# Tyrosyl-proline

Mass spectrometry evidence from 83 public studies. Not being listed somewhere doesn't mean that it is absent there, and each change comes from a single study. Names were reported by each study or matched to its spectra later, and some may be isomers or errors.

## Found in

• feces (Mus musculus)	13 studies
• stool (Homo sapiens)	7 studies
• feces (Homo sapiens)	7 studies
• saliva (Homo sapiens)	3 studies
• feces (Acinonyx jubatus)	2 studies
• cultured cells (Bacillus subtilis)	2 studies
• cheese (Bos taurus)	2 studies
• feces (Rattus norvegicus)	2 studies
• feces (microbial community with Mus musculus)	2 studies
• cultured cells (Amycolatopsis)	1 study
• cultured cells (Amycolatopsis japonicum)	1 study
• cultured cells (Bacteroides fragilis)	1 study
• buffalo jerky (Bison bison with Piper nigrum)	1 study
• beef jerky (Bos taurus)	1 study
• yogurt drink (Bos taurus)	1 study
• skeletal muscle (Bos taurus)	1 study
• beef muscle (Bos taurus)	1 study
• sausage (Bos taurus with Sus scrofa)	1 study
• yogurt (Bos taurus)	1 study
• muscle (Bos taurus)	1 study
• cultured cells (Burkholderia sp.)	1 study
• green chili pepper (Capsicum annuum)	1 study
• feces (Ceratotherium simum simum)	1 study
• plant tissue (Coptis chinensis)	1 study
• muscle (Gallus gallus)	1 study
• cricket (Gryllidae)	1 study
• breast milk (Homo sapiens)	1 study
• infant stool (Homo sapiens)	1 study
• jejunum lumen (Homo sapiens)	1 study
• urine (Homo sapiens)	1 study
• vaginal fluid (Homo sapiens)	1 study
• sputum (Homo sapiens)	1 study
• milk (Homo sapiens)	1 study
• foregut and midgut (Kyphosus hawaiiensis)	1 study
• foregut and midgut (Kyphosus vaigiensis)	1 study
• cultured cells (Lacticaseibacillus casei)	1 study
• silage (Medicago sativa)	1 study
• small intestinal content (Mus musculus)	1 study
• cecum (Mus musculus)	1 study
• small intestine lumen (Mus sp.)	1 study
• large intestine lumen (Mus sp.)	1 study
• mixed tissues (Oryza sativa)	1 study
• cultured cells (Pseudomonas aeruginosa)	1 study
• cecum (Rattus norvegicus)	1 study
• yeast (Saccharomyces cerevisiae)	1 study
• plant tissue (Selaginella moellendorffii)	1 study
• fruit endocarp (Solanum lycopersicum)	1 study
• leaf (Solanum lycopersicum)	1 study
• fruit locular tissue (Solanum lycopersicum)	1 study
• fruit mesocarp (Solanum lycopersicum)	1 study
• fruit placenta (Solanum lycopersicum)	1 study
• seed (Solanum lycopersicum)	1 study
• tomato (Solanum lycopersicum)	1 study
• cultured cells (Streptomyces clavuligerus)	1 study
• several tissues (Triticum aestivum)	1 study
• wheat gluten food (Triticum aestivum)	1 study
• environmental samples (microbial community)	1 study
• teriyaki sauce (microbial community)	1 study
• sewage sludge (microbial community)	1 study
• feces (microbial community with Equus quagga)	1 study
• feces (microbial community with Felis chaus)	1 study
• feces (microbial community with Gorilla gorilla)	1 study
• feces (microbial community with Hyaena hyaena)	1 study
• feces (microbial community with Mandrillus sphinx)	1 study
• feces (microbial community with Nasua nasua)	1 study
• feces (microbial community with Pan troglodytes)	1 study
• feces (microbial community with Panthera leo)	1 study
• feces (microbial community with Panthera pardus)	1 study
• feces (microbial community with Ursus arctos)	1 study
• feces (microbial community with Varecia variegata)	1 study
• seawater (microbial community)	1 study
• river water (microbial community)	1 study
• sea foam (microbial community)	1 study
• prepared food (food metagenome)	1 study
• cooked cucumber (food metagenome)	1 study
• cultured cells (unidentified bacterium (cheese culture strain JB182))	1 study
• food (various food source organisms)	1 study

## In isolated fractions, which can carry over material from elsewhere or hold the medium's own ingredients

• cultured cells, culture medium (Staphylococcus aureus)	2 studies
• cultured cells, culture medium (Nostoc sp. PCC 7120)	1 study
• culture medium (microbial community with Mus musculus)	1 study
• river water, PPL-extractable dissolved organic matter (microbial community)	1 study